**ROHU_035255 (Collagen alpha-6(VI) chain-like protein), Labeo rohita**

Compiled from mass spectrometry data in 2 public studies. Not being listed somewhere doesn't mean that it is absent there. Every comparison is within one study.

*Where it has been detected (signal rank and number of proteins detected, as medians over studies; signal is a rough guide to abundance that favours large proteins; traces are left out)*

  intestine  rank 22 of 2000 (1 study)
  kidney (Labeo rohita with Edwardsiella tarda)  rank 52 of 660 (1 study)
  kidney  rank 110 of 820 (1 study)